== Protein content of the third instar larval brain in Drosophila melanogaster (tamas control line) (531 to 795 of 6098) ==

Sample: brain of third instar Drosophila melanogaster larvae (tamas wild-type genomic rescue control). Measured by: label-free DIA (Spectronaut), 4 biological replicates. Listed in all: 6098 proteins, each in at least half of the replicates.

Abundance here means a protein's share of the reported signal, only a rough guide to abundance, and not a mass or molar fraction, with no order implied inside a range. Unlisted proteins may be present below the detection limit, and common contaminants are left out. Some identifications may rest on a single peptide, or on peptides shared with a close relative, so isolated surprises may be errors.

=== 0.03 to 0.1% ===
- Agpat3 (1-Acylglycerol-3-phosphate O-acyltransferase 3, isoform E) [D5AEK7]
- Amun (Amun, isoform A) [Q9VYV4]
- ApepP (Xaa-Pro aminopeptidase ApepP) [Q9VJG0]
- Arf1 (ADP-ribosylation factor 1) [P61209]
- Art1 (Arginine methyltransferase 1) [Q9VGW7]
- BcDNA:RE33866 (ATP synthase F1 subunit epsilon) [Q0E8X8]
- betaTub60D (Tubulin beta-3 chain) [P08841]
- Cat (Catalase) [P17336]
- cathD (Cathepsin D) [Q7K485]
- CG1354 (Obg-like ATPase 1) [Q8SWU7]
- CG4410 (Uncharacterized protein) [Q9VYI7]
- Dmel\CG12279 (Sulfurtransferase) [Q9VG33]
- Dmel\CG12321 (Proteasome assembly chaperone 2) [Q9VEC2]
- Dmel\CG3609 (Trans-1,2-dihydrobenzene-1,2-diol dehydrogenase) [Q9VQB4]
- Dmel\CG8839 (LD05247p) [Q7K2E1]
- eIF3l (Eukaryotic translation initiation factor 3 subunit L) [Q9VTU4]
- elav (Protein elav) [P16914]
- Flo1 (Flotillin-1) [O61491]
- fne (Found in neurons, isoform D) [E1NZB4]
- gammaCOP (Coatomer subunit gamma) [Q8I0G5]
- Grx3 (LD40224p) [Q9VJZ6]
- Hsdl2 (Hydroxysteroid dehydrogenase-like protein 2) [Q9VB10]
- Hsp67Ba (Heat shock protein 67B1) [P05812]
- Inos (Inositol-3-phosphate synthase) [O97477]
- IntS1 (Integrator complex subunit 1) [Q9W1C5]
- l(1)G0320 (Signal sequence receptor subunit alpha) [Q9W335]
- LManVI (Alpha-mannosidase) [Q9VLH9]
- Map60 (LD02709p) [Q7K180]
- Men (Malic enzyme) [Q2QBM1]
- Naa15-16 (N(Alpha)-acetyltransferase 15/16, isoform A) [Q9VWI2]
- ND-MLRQ (GEO09626p1) [Q8SYJ2]
- Nop60B (H/ACA ribonucleoprotein complex subunit 4) [O44081]
- Ost48 (Dolichyl-diphosphooligosaccharide--protein glycosyltransferase 48 kDa subunit) [Q24319]
- Prps (Ribose-phosphate diphosphokinase) [M9PEP5]
- Rcc1 (Regulator of chromosome condensation) [P25171]
- Rho1 (Ras-like GTP-binding protein Rho1) [P48148]
- Rpn13 (Proteasomal ubiquitin receptor ADRM1 homolog) [Q7K2G1]
- Sap-r (Saposin-related, isoform B) [Q8IMH4]
- ScpX (Acetyl-CoA C-myristoyltransferase) [Q9VJ43]
- Spase25 (Signal peptidase complex subunit 2) [Q9VYY2]
- Sply (Sphingosine-1-phosphate lyase) [Q9V7Y2]
- Trxr1 (Thioredoxin reductase 1, mitochondrial) [P91938]
- UQCR-14 (Cytochrome b-c1 complex subunit 7) [Q9VXI6]
- Vha44 (V-type proton ATPase subunit C) [Q9V7N5]

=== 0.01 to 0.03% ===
- 128up (Guanylate binding protein 128up) [P32234]
- Acbp2 (Acyl-CoA-binding protein homolog) [P42281]
- Actn (Alpha-actinin, sarcomeric) [P18091]
- AhcyL1 (Adenosylhomocysteinase-like 1) [Q9VZX9]
- ais (Probable ATP-dependent RNA helicase DDX52) [Q9VVK8]
- Aldh-III (Aldehyde dehydrogenase) [A0A0B4KEL0]
- alphaCOP (Coatomer subunit alpha) [Q9W0B8]
- Ance (Angiotensin-converting enzyme) [Q10714]
- anon-WO0172774.138 (GM09977p) [Q9VSC5]
- anon-WO0172774.24 (UBX domain-containing protein 4) [Q9Y114]
- Apt1 (palmitoyl-protein hydrolase) [C0PDF4]
- Arp3 (Actin-related protein 3) [P32392]
- AsnRS (Asparagine--tRNA ligase) [Q9V434]
- AspRS (Aspartate--tRNA ligase, cytoplasmic) [Q7K0E6]
- Atat (Alpha-tubulin N-acetyltransferase 1) [Q9VSY4]
- ATPsynB (ATP synthase subunit b, mitochondrial) [Q94516]
- ATPsynE (ATP synthase subunit e, mitochondrial) [O77134]
- babos (Babos, isoform A) [Q9W258]
- BcDNA:RH42907 (MIP21654p) [Q8IQB7]
- BG:DS03192.2 (Uncharacterized protein, isoform B) [Q9VJQ0]
- boca (LDLR chaperone boca) [Q8T9B6]
- bun (Protein bunched, class 2/F/G isoform) [Q24523]
- Caf1-55 (Chromatin assembly factor 1 p55 subunit) [Q24572]
- CanA-14F (Serine/threonine-protein phosphatase 2B catalytic subunit 3) [Q9VXF1]
- cass (Apoptosis inhibitor 5 homolog) [Q9V431]
- CG13096 (Ribosomal L1 domain-containing protein CG13096) [Q9VLK2]
- CG14762-RA (MIP14966p) [D0Z756]
- CG17014 (LD01461p) [Q95RY2]
- CG17202 (c-Myc-binding protein homolog) [Q9VG76]
- cg7461 (Very long-chain specific acyl-CoA dehydrogenase, mitochondrial) [A1ZBJ2]
- CG9132 (NECAP-like protein CG9132) [Q9VXB0]
- CG9286 (Protein BCCIP homolog) [Q9VFR0]
- CG9705 (Cold shock domain-containing protein CG9705) [Q9VVA0]
- Ciz1 (Ciz1 zinc finger protein, isoform A) [Q9VT61]
- Clic (Chloride intracellular channel Clic) [Q9VY78]
- Cont (Contactin) [Q9VN14]
- COX7B (RH19679p) [Q9VVG5]
- cpx (Complexin) [Q8IPM8]
- CysRS (Cysteine--tRNA ligase, cytoplasmic) [Q7KN90]
- Cyt-c1 (Cytochrome c1, isoform A) [Q9VRL0]
- D1 (Chromosomal protein D1) [P22058]
- D19A (D19A) [Q9VRV5]
- Dad1 (Dolichyl-diphosphooligosaccharide--protein glycosyltransferase subunit DAD1) [Q9VLM5]
- Dg (Alpha-dystroglycan) [A0A0C4DHF6]
- Dic1 (BcDNA.GH02431) [Q9Y166]
- dj-1beta (Protein dj-1beta) [Q9VA37]
- Dmel\CG10126 (GH08978p) [Q86PF4]
- Dmel\CG10183 (NRF domain-containing protein) [Q9VCK7]
- Dmel\CG10565 (DnaJ homolog subfamily C member 2) [Q9VP77]
- Dmel\CG10631 (Uncharacterized protein) [Q9VIS5]
- Dmel\CG11444 (GM14292p) [Q9W4J4]
- Dmel\CG11857 (Protein RER1) [Q9VBU6]
- Dmel\CG11980 (Uncharacterized protein, isoform B) [Q8INP8]
- Dmel\CG14434 (CG14434-PA) [Q9W3U9]
- Dmel\CG17544 (Acyl-coenzyme A oxidase) [Q9VIX4]
- Dmel\CG17593 (Coiled-coil domain-containing protein 47) [Q9VQR9]
- Dmel\CG17597 (propanoyl-CoA C-acyltransferase) [Q9VJ44]
- Dmel\CG2091 (m7GpppX diphosphatase) [Q9VNH5]
- Dmel\CG2246 (Uncharacterized protein, isoform J) [A0A0B4JD23]
- Dmel\CG2269 (Uncharacterized protein, isoform B) [A1Z847]
- Dmel\CG2915 (Zinc carboxypeptidase A 1) [Q0E9F9]
- Dmel\CG30069 (SAXO downstream of blistered) [A1Z9M5]
- Dmel\CG4598 (Enoyl-CoA delta isomerase 1, mitochondrial) [Q9VL68]
- Dmel\CG5131 (Mitochondrial inner membrane protease ATP23) [Q9VJD0]
- Dmel\CG5793 (oxaloacetate tautomerase) [Q9VDE2]
- Dmel\CG6028 (GH23390p) [Q95SI7]
- Dmel\CG8003 (LD35289p) [Q9VTB0]
- Dmel\CG8149 (LD31448p) [Q9VHC8]
- Dmel\CG8507 (LD29322p) [Q9VH64]
- Dmel\CG8778 (SD19268p) [A1Z934]
- Dmel\CG8888 (GH26015p) [Q7K3N4]
- DmRH5 (RNA helicase) [Q8MZI3]
- Drak (Death-associated protein kinase related) [Q0KHT7]
- Drat (CG1600-PA) [Q0E9G4]
- dre4 (FACT complex subunit spt16) [Q8IRG6]
- Drp1 (Dynamin-1-like protein) [Q9VQE0]
- Dsp1 (High mobility group protein DSP1) [Q24537]
- eff (Ubiquitin-conjugating enzyme E2-17 kDa) [P25867]
- EG:140G11.5 (Thioredoxin domain-containing protein 17) [Q9U1K7]
- eIF2beta (Eukaryotic translation initiation factor 2 subunit 2) [P41375]
- eIF3e (Eukaryotic translation initiation factor 3 subunit E) [O77410]
- EloB (Elongin B) [O44226]
- EndoA (Endophilin-A) [Q8T390]
- endos (Endosulfine, isoform A) [Q9VUB8]
- eRF3 (Eukaryotic translation release factor 3, isoform A) [Q9VK85]
- Etf-QO (Electron transfer flavoprotein-ubiquinone oxidoreductase) [Q7JWF1]
- Fas3 (Fasciclin 3, isoform G) [X2JAT7]
- FeCh (Ferrochelatase, mitochondrial) [Q9V9S8]
- Flo2 (Flotillin-2) [O61492]
- flr (Actin-interacting protein 1) [Q9VU68]
- Fs(2)Ket (Importin subunit beta) [O18388]
- Fundc1 (RE45833p) [Q9VL16]
- futsch (Microtubule-associated protein futsch) [Q9W596]
- Ggamma1 (Guanine nucleotide-binding protein subunit gamma-1) [P38040]
- GILT1 (GILT-like protein 1) [Q95RA9]
- GlnRS (Probable glutamine--tRNA ligase) [Q9Y105]
- GluProRS (Bifunctional glutamate/proline--tRNA ligase) [P28668]
- gro (Protein groucho) [P16371]
- Gss2 (Glutathione synthetase) [Q86B44]
- GstE11 (Glutathione S transferase E11, isoform A) [Q7JVZ8]
- GstO2 (Glutathione S transferase O2, isoform B) [Q9VSL4]
- Hibadh (3-hydroxyisobutyrate dehydrogenase, mitochondrial) [Q9V8M5]
- HINT1 (Histidine triad nucleotide binding protein 1, isoform B) [Q86BQ4]
- Hk (Hyperkinetic, isoform F) [M9NEC7]
- Hmu (Adipocyte plasma membrane-associated protein Hemomucin) [Q9VB46]
- igl (Igloo, isoform A) [Q7JPS2]
- Irp-1A (Citrate hydro-lyase) [Q9VCV4]
- Iswi (Chromatin-remodeling complex ATPase chain Iswi) [Q24368]
- Jheh2 (Epoxide hydrolase) [Q7KB18]
- Jwa (PRA1 family protein) [Q9VJ59]
- Kap-alpha3 (Importin subunit alpha) [Q9V455]
- Khc (Kinesin heavy chain) [P17210]
- kis (Kismet, isoform C) [B7Z002]
- Klp10A (Kinesin-like protein Klp10A) [Q960Z0]
- kuk (Kugelkern, isoform A) [Q8SX89]
- l(2)k09913 (Lethal (2) k09913, isoform F) [A0A0B4LG95]
- Lamp1 (Lysosome-associated membrane glycoprotein 5) [Q9V9S0]
- LanB2 (Laminin subunit gamma-1) [P15215]
- LBR (Lamin-B receptor) [Q8MLV1]
- LManII (Alpha-mannosidase) [Q8IPB7]
- Lsd-2 (Lipid storage droplets surface-binding protein 2) [Q9VXY7]
- LysRS (Lysine--tRNA ligase) [Q8SXM8]
- mAcon2 (Aconitate hydratase, mitochondrial) [Q8T4D6]
- Mcm2 (DNA replication licensing factor Mcm2) [P49735]
- Mcm7 (DNA replication licensing factor Mcm7) [Q9XYU0]
- me31B (ATP-dependent RNA helicase me31b) [P23128]
- mEFTu1 (Elongation factor Tu) [A1Z9E3]
- Men-b (Malic enzyme) [Q9VB69]
- MetRS (Methionine--tRNA ligase, cytoplasmic) [A1ZBE9]
- Mi-2 (Chromodomain-helicase-DNA-binding protein Mi-2 homolog) [O97159]
- Mlc-c (Myosin-2 essential light chain) [P54357]
- Mo25 (Protein Mo25) [P91891]
- mor (Brahma associated protein 155 kDa) [Q9VF03]
- MSBP (LD12946p) [Q9VXM4]
- msk (D-Importin 7/RanBP7) [Q9VSD6]
- ND-30 (NADH dehydrogenase [ubiquinone] iron-sulfur protein 3, mitochondrial) [Q9VZU4]
- ND-42 (NADH dehydrogenase [ubiquinone] 1 alpha subcomplex subunit 10, mitochondrial) [P91929]
- Ndf (Cytokine-like nuclear factor N-PAC) [Q8T079]
- NdufA3 (NADH dehydrogenase [ubiquinone] 1 alpha subcomplex subunit 3) [Q9W380]
- Neb-cGP (Neb-cGP, isoform A) [Q9W2U8]
- Nedd8 (Ubiquitin-like protein NEDD8) [Q9VJ33]
- nito (RNA-binding protein spenito) [Q7KMJ6]
- nocte (LP18708p) [Q9W2U7]
- Non2 (LD45195p) [Q9VZY0]
- nop5 (Nucleolar protein 58) [Q9VM69]
- Nrd1 (FI23714p1) [Q9VYT3]
- nrv1 (Sodium/potassium-transporting ATPase subunit beta-1) [Q24046]
- nrv3 (FI04632p) [Q7JS69]
- Obp99a (General odorant-binding protein 99a) [Q9VAJ4]
- Ogdh (Oxoglutarate dehydrogenase (succinyl-transferring)) [A8JNU6]
- Pabp2 (Polyadenylate-binding protein 2) [Q7KNF2]
- Paf-AHalpha (Platelet-activating factor acetylhydrolase IB subunit beta homolog) [Q9VXP4]
- Past1 (EH domain containing protein) [Q8T6I0]
- Patr-1 (Protein associated with topo II related-1, isoform A) [Q9VEN9]
- pch2 (LD24646p) [Q8SX76]
- PCNA (Proliferating cell nuclear antigen) [P17917]
- PDCD-5 (GEO07442p1) [Q9VUZ8]
- Pdcd4 (Programmed cell death protein 4) [Q9VY91]
- Pdhb (Pyruvate dehydrogenase E1 component subunit beta, mitochondrial) [Q7K5K3]
- Pef (GH27120p) [Q7K2L7]
- pepCG10602 (Leukotriene A(4) hydrolase) [Q9VJ39]
- Pfdn2 (Probable prefoldin subunit 2) [Q9VTE5]
- Pfdn5 (Probable prefoldin subunit 5) [Q9VCZ8]
- Pfdn6 (Probable prefoldin subunit 6) [Q9VW56]
- Phgdh (GH03305p) [Q9VKI8]
- Pka-R2 (cAMP-dependent protein kinase type II regulatory subunit) [P81900]
- PMCA (Calcium-transporting ATPase) [E6EK18]
- pnut (Protein peanut) [P40797]
- Polr2F (DNA-directed RNA polymerases I, II, and III subunit RPABC2) [Q24320]
- Prosbeta1 (Proteasome subunit beta) [A0AQH0]
- Prosbeta2 (Proteasome subunit beta) [Q9VUJ1]
- Prp19 (Pre-mRNA-processing factor 19) [Q7KLW9]
- Prx6005 (Peroxiredoxin 6005) [Q9VQI7]
- Q8MMD2 (Epidermal growth factor receptor pathway substrate clone 15, isoform B)
- Rab26 (Ras-related protein Rab-26) [Q9VP48]
- Rab7 (Ras-related protein Rab7) [O76742]
- Rala (Ras-related protein Ral-a) [P48555]
- Rap1 (Ras-related protein Rap1) [P08645]
- Ras85D (Ras-like protein 1) [P08646]
- Rca1 (GH14043p) [Q9VM76]
- REG (LD45860p) [Q9V3P3]
- rept (RuvB-like helicase 2) [Q9V3K3]
- ringer (Tubulin polymerization-promoting protein homolog) [Q9VV43]
- roh (Reduction of Rh1, isoform A) [Q0E8X7]
- Rop (Protein ROP) [Q07327]
- RPA1 (Replication protein A 70 kDa DNA-binding subunit) [Q24492]
- RpL26 (GEO07453p1) [Q9VVU2]
- RpS5a (Small ribosomal subunit protein uS7A) [Q24186]
- Rpt6 (26S proteasome regulatory subunit 8) [O18413]
- rump (FI21236p1) [Q9VHC7]
- Sc2 (Very-long-chain enoyl-CoA reductase) [Q9VZL3]
- sea (Citrate transport protein) [Q7KSQ0]
- Sec23 (Protein transport protein SEC23) [Q9VNF8]
- Sec61beta (Protein transport protein Sec61 subunit beta) [Q7JZN0]
- Sf3b3 (Splicing factor 3B subunit 3) [Q9W0M7]
- shot (Short stop, isoform Z) [A0A0B4K7P8]
- sle (Protein slender lobes) [Q8INM3]
- slgA (Proline dehydrogenase 1, mitochondrial) [Q04499]
- sn (Protein singed) [Q24524]
- snf (U1 small nuclear ribonucleoprotein A) [P43332]
- Sord2 (Sorbitol dehydrogenase) [O96299]
- Srlp (LP03547p) [Q9VG69]
- Srp68 (Signal recognition particle subunit SRP68) [Q9VSS2]
- tmod (Tropomodulin, isoform N) [A0A0B4K6N4]
- Tnpo (Transportin-1) [Q9VRV8]
- tral (Trailer hitch, isoform C) [M9PF14]
- Tspo (GH02075p) [Q9VPR1]
- tw (Protein O-mannosyl-transferase 2) [Q9W5D4]
- U2af50 (Splicing factor U2AF 50 kDa subunit) [Q24562]
- Ubqn (Ubiquilin-like protein) [Q9VWD9]
- Uch (Ubiquitin carboxyl-terminal hydrolase) [P35122]
- UQCR-Q (Complex III subunit 8) [Q9VVH5]
- Usp5 (Ubiquitin carboxyl-terminal hydrolase) [Q9VZU7]
- Vha100-1 (V-type proton ATPase subunit a) [Q8IML5]
- vib (MIP08680p) [Q9VDY8]
- vimar (GTPase-GDP dissociation stimulator vimar) [A1Z6S7]
- Vps35 (Vacuolar protein sorting-associated protein 35) [Q7KVL7]
- wdb (Widerborst, isoform H) [A0A6F7R657]
- wrd (Serine/threonine protein phosphatase 2A regulatory subunit) [A0A0B4KHB9]
- YME1L (ATP-dependent zinc metalloprotease YME1L) [F3YDF1]
- Zn72D (Zinc-finger protein at 72D, isoform B) [Q86BI3]